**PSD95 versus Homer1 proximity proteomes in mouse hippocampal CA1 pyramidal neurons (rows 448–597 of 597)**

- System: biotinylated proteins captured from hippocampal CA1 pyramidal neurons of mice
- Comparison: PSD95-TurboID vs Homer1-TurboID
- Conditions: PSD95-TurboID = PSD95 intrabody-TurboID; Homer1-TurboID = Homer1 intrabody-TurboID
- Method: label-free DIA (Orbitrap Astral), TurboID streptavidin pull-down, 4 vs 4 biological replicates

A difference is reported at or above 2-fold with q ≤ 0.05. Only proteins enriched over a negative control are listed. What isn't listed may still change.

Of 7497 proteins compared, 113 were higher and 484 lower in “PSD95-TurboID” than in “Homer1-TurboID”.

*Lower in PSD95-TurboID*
gene	accession	protein	fold change	replicates agreeing	q
Snx10	Q9CWT3	Sorting nexin-10	2.5-fold	3/3	0.0009
Arfgap1	Q9EPJ9	ADP-ribosylation factor GTPase-activating protein 1	2.5-fold	4/4	3e-07
Itsn1	Q9Z0R4	Intersectin-1	2.5-fold	4/4	3e-07
Rufy2	Q8R4C2	RUN and FYVE domain-containing protein 2	2.5-fold	4/4	1e-05
Pals1	Q9JLB2	Protein PALS1	2.5-fold	4/4	4e-07
Plekhh2	Q8C115	Pleckstrin homology domain-containing family H member 2	2.5-fold	4/4	8e-05
Mast2	Q60592	Microtubule-associated serine/threonine-protein kinase 2	2.5-fold	4/4	5e-06
Armc9	Q9D2I5	LisH domain-containing protein ARMC9	2.5-fold	4/4	0.0001
Pikfyve	Q9Z1T6	1-phosphatidylinositol 3-phosphate 5-kinase	2.5-fold	4/4	6e-07
Ythdf1	P59326	YTH domain-containing family protein 1	2.5-fold	4/4	2e-07
Arhgap42	B2RQE8	Rho GTPase-activating protein 42	2.5-fold	4/4	0.0002
Dab2ip	Q3UHC7	Disabled homolog 2-interacting protein	2.5-fold	4/4	4e-07
Clint1	Q99KN9	Clathrin interactor 1	2.5-fold	4/4	6e-08
Stk25	Q9Z2W1	Serine/threonine-protein kinase 25	2.5-fold	4/4	5e-06
Ppp4r4	Q8C0Y0	Serine/threonine-protein phosphatase 4 regulatory subunit 4	2.5-fold	4/4	9e-07
Cblb	Q3TTA7	E3 ubiquitin-protein ligase CBL-B	2.5-fold	4/4	4e-07
Mlip	Q5FW52	Muscular LMNA-interacting protein	2.5-fold	4/4	1e-07
Sav1	Q8VEB2	Protein salvador homolog 1	2.5-fold	4/4	3e-07
Tnk2	O54967	Activated CDC42 kinase 1	2.5-fold	4/4	1e-06
Axin1	O35625	Axin-1	2.5-fold	4/4	1e-06
Nck1	Q99M51	SH2/SH3 adapter protein Nck1	2.5-fold	4/4	8e-08
Ythdf2	Q91YT7	YTH domain-containing family protein 2	2.5-fold	4/4	4e-06
Dnmbp	Q6TXD4	Dynamin-binding protein	2.5-fold	2/2	0.002
Sh3d19	Q91X43	SH3 domain-containing protein 19	2.5-fold	4/4	1e-05
Talpid3	E9PV87	Protein TALPID3	2.5-fold	4/4	0.01
Rnf135	Q9CWS1	E3 ubiquitin-protein ligase RNF135	2.5-fold	4/4	2e-05
Fam219a	Q9D772	Protein FAM219A	2.5-fold	4/4	0.0004
Samd5	Q3V1H9	Sterile alpha motif domain-containing protein 5	2.5-fold	4/4	1e-05
Cep152	A2AUM9	Centrosomal protein of 152 kDa	2.5-fold	3/3	0.001
Pde4dip	Q80YT7	Myomegalin	2.5-fold	4/4	2e-05
Ppp3cb	P48453	Serine/threonine-protein phosphatase 2B catalytic subunit beta isoform	2.4-fold	4/4	2e-07
Mkrn2	Q9ERV1	E3 ubiquitin-protein ligase makorin-2	2.4-fold	3/3	0.0003
Amotl1	Q9D4H4	Angiomotin-like protein 1	2.4-fold	4/4	0.0006
Hs1bp3	Q3TC93	HCLS1-binding protein 3	2.4-fold	4/4	5e-06
Bbs4	Q8C1Z7	BBSome complex member BBS4	2.4-fold	4/4	1e-05
Rexo2	Q9D8S4	Oligoribonuclease, mitochondrial	2.4-fold	4/4	1e-06
Smg9	Q9DB90	Nonsense-mediated mRNA decay factor SMG9	2.4-fold	4/4	1e-05
Nuak1	Q641K5	NUAK family SNF1-like kinase 1	2.4-fold	4/4	1e-06
Sipa1l3	G3X9J0	Signal-induced proliferation-associated 1-like protein 3	2.4-fold	4/4	3e-07
Plekhm1	Q7TSI1	Pleckstrin homology domain-containing family M member 1	2.4-fold	4/4	4e-05
Smyd4	Q8BTK5	Protein-lysine N-methyltransferase SMYD4	2.4-fold	2/2	0.003
Prrc2b	Q7TPM1	Protein PRRC2B	2.4-fold	4/4	5e-07
Rusc2	Q80U22	AP-4 complex accessory subunit RUSC2	2.4-fold	4/4	8e-06
Sh3bp5	Q9Z131	SH3 domain-binding protein 5	2.4-fold	4/4	0.0002
Atxn10	P28658	Ataxin-10	2.4-fold	4/4	5e-07
Ppp1r1b	Q60829	Protein phosphatase 1 regulatory subunit 1B	2.4-fold	4/4	2e-06
Cdc37l1	Q9CZP7	Hsp90 co-chaperone Cdc37-like 1	2.4-fold	4/4	9e-08
Patl1	Q3TC46	Protein PAT1 homolog 1	2.4-fold	4/4	6e-07
Skt	A2AQ25	Sickle tail protein	2.4-fold	4/4	2e-07
Itsn2	Q9Z0R6	Intersectin-2	2.4-fold	4/4	5e-07
Ddhd1	Q80YA3	Phospholipase DDHD1	2.4-fold	4/4	1e-06
Sec24a	Q3U2P1	Protein transport protein Sec24A	2.4-fold	4/4	7e-05
Znf622	Q91VY9	Cytoplasmic 60S subunit biogenesis factor ZNF622	2.4-fold	4/4	4e-06
Synpo	Q8CC35	Synaptopodin	2.4-fold	4/4	9e-07
Ptk2	P34152	Focal adhesion kinase 1	2.4-fold	4/4	1e-07
Tbc1d2b	Q3U0J8	TBC1 domain family member 2B	2.4-fold	4/4	0.003
Tbce	Q8CIV8	Tubulin-specific chaperone E	2.4-fold	4/4	8e-06
Lats1	Q8BYR2	Serine/threonine-protein kinase LATS1	2.4-fold	4/4	8e-06
Rel	P15307	Proto-oncogene c-Rel	2.4-fold	4/4	2e-07
Traf3	Q60803	TNF receptor-associated factor 3	2.3-fold	4/4	2e-07
Gga2	Q6P5E6	ADP-ribosylation factor-binding protein GGA2	2.3-fold	4/4	1e-05
Irs2	P81122	Insulin receptor substrate 2	2.3-fold	4/4	1e-07
Fgd1	P52734	FYVE, RhoGEF and PH domain-containing protein 1	2.3-fold	4/4	0.0001
Stam2	O88811	Signal transducing adapter molecule 2	2.3-fold	4/4	7e-05
Arhgap20	Q6IFT4	Rho GTPase-activating protein 20	2.3-fold	4/4	3e-06
Bcas3	Q8CCN5	BCAS3 microtubule associated cell migration factor	2.3-fold	4/4	2e-06
Ccdc66	Q6NS45	Coiled-coil domain-containing protein 66	2.3-fold	4/4	3e-05
Dock6	Q8VDR9	Dedicator of cytokinesis protein 6	2.3-fold	4/4	0.002
Apc2	Q9Z1K7	Adenomatous polyposis coli protein 2	2.3-fold	4/4	1e-06
Znf507	Q6ZPY5	Zinc finger protein 507	2.3-fold	4/4	8e-05
Lca5	Q80ST9	Lebercilin	2.3-fold	2/2	0.05
Gorab	Q8BRM2	RAB6-interacting golgin	2.3-fold	4/4	0.01
Birc2	Q62210	Baculoviral IAP repeat-containing protein 2	2.3-fold	4/4	2e-06
Dlg5	E9Q9R9	Disks large homolog 5	2.3-fold	4/4	8e-07
Commd10	Q8JZY2	COMM domain-containing protein 10	2.3-fold	4/4	0.0002
Plekhg1	Plekhg1		2.3-fold	4/4	4e-06
Cep250	Q60952	Centrosome-associated protein CEP250	2.3-fold	4/4	0.0003
Tjp2	Q9Z0U1	Tight junction protein 2	2.3-fold	4/4	3e-06
Mast1	Q9R1L5	Microtubule-associated serine/threonine-protein kinase 1	2.3-fold	4/4	6e-07
Stub1	Q9WUD1	E3 ubiquitin-protein ligase CHIP	2.3-fold	4/4	2e-05
Ophn1	Q99J31	Oligophrenin-1	2.3-fold	4/4	1e-06
Fam131a	Q8BWU3	Protein FAM131A	2.3-fold	4/4	0.002
Agfg2	Q80WC7	Arf-GAP domain and FG repeat-containing protein 2	2.3-fold	4/4	4e-06
Crip2	Q9DCT8	Cysteine-rich protein 2	2.3-fold	4/4	1e-06
Morn4	Q6PGF2	MORN repeat-containing protein 4	2.3-fold	4/4	0.0004
Spata2	Q8K004	Spermatogenesis-associated protein 2	2.3-fold	4/4	5e-06
Wdr59	Q8C0M0	GATOR2 complex protein WDR59	2.3-fold	4/4	3e-06
Sh3gl3	Q62421	Endophilin-A3	2.3-fold	4/4	0.001
Pdzd2	Pdzd2		2.3-fold	4/4	2e-05
Irf3	P70671	Interferon regulatory factor 3	2.3-fold	4/4	1e-06
Dennd5b	A2RSQ0	DENN domain-containing protein 5B	2.3-fold	4/4	2e-05
Dock3	Q8CIQ7	Dedicator of cytokinesis protein 3	2.3-fold	4/4	4e-07
Ift172	Q6VH22	Intraflagellar transport protein 172 homolog	2.3-fold	4/4	2e-06
Asl	Q91YI0	Argininosuccinate lyase	2.3-fold	4/4	3e-06
Nhsl2	B1AXH1	NHS-like protein 2	2.3-fold	4/4	8e-06
Cfap418	Q3UJP5	Cilia- and flagella-associated protein 418	2.2-fold	4/4	1e-06
Cnn2	Q08093	Calponin-2	2.2-fold	4/4	1e-05
Scrib	Q80U72	Protein scribble homolog	2.2-fold	4/4	1e-06
Snapin	Q9Z266	SNARE-associated protein Snapin	2.2-fold	4/4	0.001
Evi5	P97366	Ecotropic viral integration site 5 protein	2.2-fold	4/4	8e-05
Inpp5j	P59644	Phosphatidylinositol 4,5-bisphosphate 5-phosphatase A	2.2-fold	4/4	2e-07
Heca	Heca		2.2-fold	4/4	9e-06
Lmtk3	Q5XJV6	Serine/threonine-protein kinase LMTK3	2.2-fold	4/4	3e-06
Pcnt	P48725	Pericentrin	2.2-fold	4/4	4e-07
Peak1	Q69Z38	Inactive tyrosine-protein kinase PEAK1	2.2-fold	4/4	2e-07
Dvl1	P51141	Segment polarity protein dishevelled homolog DVL-1	2.2-fold	4/4	4e-06
Arhgef6	Q8K4I3	Rho guanine nucleotide exchange factor 6	2.2-fold	4/4	3e-06
Slc7a6os	Q7TPE5	Probable RNA polymerase II nuclear localization protein SLC7A6OS	2.2-fold	4/4	0.0002
Ankrd26	Q811D2	Ankyrin repeat domain-containing protein 26	2.2-fold	4/4	4e-06
Ripor1	Q68FE6	Rho family-interacting cell polarization regulator 1	2.2-fold	4/4	3e-06
Qki	Q9QYS9	KH domain-containing RNA-binding protein QKI	2.2-fold	4/4	0.0005
Uevld	Q3U1V6	Ubiquitin-conjugating enzyme E2 variant 3	2.2-fold	4/4	1e-05
Abi1	Q8CBW3	Abl interactor 1	2.2-fold	4/4	9e-07
Itpkb	Itpkb		2.2-fold	4/4	5e-05
Xiap	Q60989	E3 ubiquitin-protein ligase XIAP	2.2-fold	4/4	0.0002
Ttll1	Q91V51	Polyglutamylase complex subunit TTLL1	2.1-fold	4/4	7e-05
Rcan2	Q9JHG2	Calcipressin-2	2.1-fold	4/4	0.003
Rab11fip4	Q8BQP8	Rab11 family-interacting protein 4	2.1-fold	2/2	0.02
Tax1bp1	Q3UKC1	Tax1-binding protein 1 homolog	2.1-fold	4/4	4e-05
Pik3r2	O08908	Phosphatidylinositol 3-kinase regulatory subunit beta	2.1-fold	4/4	7e-05
Snap29	Q9ERB0	Synaptosomal-associated protein 29	2.1-fold	4/4	9e-05
Erbin	Q80TH2	Erbin	2.1-fold	4/4	1e-05
Ica1l	Q3TY65	Islet cell autoantigen 1-like protein	2.1-fold	3/3	0.0008
Kctd21	Q3URF8	BTB/POZ domain-containing protein KCTD21	2.1-fold	4/4	0.0003
Spata7	Q80VP2	Spermatogenesis-associated protein 7 homolog	2.1-fold	4/4	7e-05
Bbs7	Q8K2G4	BBSome complex member BBS7	2.1-fold	4/4	7e-05
Sowaha	Q8BLS7	Ankyrin repeat domain-containing protein SOWAHA	2.1-fold	4/4	9e-06
Cep104	Q80V31	Centrosomal protein of 104 kDa	2.1-fold	4/4	5e-06
Chmp4b	Q9D8B3	Charged multivesicular body protein 4b	2.1-fold	4/4	1e-05
Elmo2	Q8BHL5	Engulfment and cell motility protein 2	2.1-fold	4/4	5e-07
Ppp1ca	P62137	Serine/threonine-protein phosphatase PP1-alpha catalytic subunit	2.1-fold	4/4	2e-05
Cep295	Q8BQ48	Centrosomal protein of 295 kDa	2.1-fold	4/4	1e-05
Ddx3x	Q62167	ATP-dependent RNA helicase DDX3X	2.1-fold	4/4	2e-06
Gak	Q99KY4	Cyclin-G-associated kinase	2.1-fold	4/4	2e-06
Tango6	Q8C3S2	Transport and Golgi organization protein 6 homolog	2-fold	4/4	0.01
Cep57l1	Q8VDS7	Centrosomal protein CEP57L1	2-fold	4/4	0.001
Odf2	A3KGV1	Outer dense fiber protein 2	2-fold	4/4	0.0001
Errfi1	Q99JZ7	ERBB receptor feedback inhibitor 1	2-fold	4/4	0.0005
Calcoco1	Q8CGU1	Calcium-binding and coiled-coil domain-containing protein 1	2-fold	4/4	4e-06
Naa12	Naa12		2-fold	4/4	0.002
Dtnb	O70585	Dystrobrevin beta	2-fold	4/4	2e-05
Ddx6	P54823	Probable ATP-dependent RNA helicase DDX6	2-fold	4/4	2e-06
Ubash3b	Q8BGG7	Ubiquitin-associated and SH3 domain-containing protein B	2-fold	4/4	7e-06
Sdccag8	Q80UF4	Serologically defined colon cancer antigen 8 homolog	2-fold	3/3	0.005
Ddx3y	Q62095	ATP-dependent RNA helicase DDX3Y	2-fold	4/4	2e-05
Wipf2	Q6PEV3	WAS/WASL-interacting protein family member 2	2-fold	4/4	0.0001
Mast3	Q3U214	Microtubule-associated serine/threonine-protein kinase 3	2-fold	4/4	2e-06
Shank2	Q80Z38	SH3 and multiple ankyrin repeat domains protein 2	2-fold	4/4	8e-06
Eif2b1	Q99LC8	Translation initiation factor eIF2B subunit alpha	2-fold	4/4	1e-05
Map3k5	O35099	Mitogen-activated protein kinase kinase kinase 5	2-fold	4/4	1e-05